## LDHB (L-lactate dehydrogenase), Cavia porcellus [A0A286XQT7]

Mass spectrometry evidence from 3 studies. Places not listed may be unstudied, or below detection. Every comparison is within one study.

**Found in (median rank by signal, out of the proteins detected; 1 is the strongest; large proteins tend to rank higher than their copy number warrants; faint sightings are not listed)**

- cochlea | #18 of 1300 (1 study)
- retina | #190 of 6600 (1 study)
- choroid | #390 of 6700 (1 study)
- sclera | #410 of 6100 (1 study)

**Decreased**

- aortic constriction plus isoproterenol heart failure vs sham control, in left ventricle free wall of guinea pig hearts: 1.4x (n=4)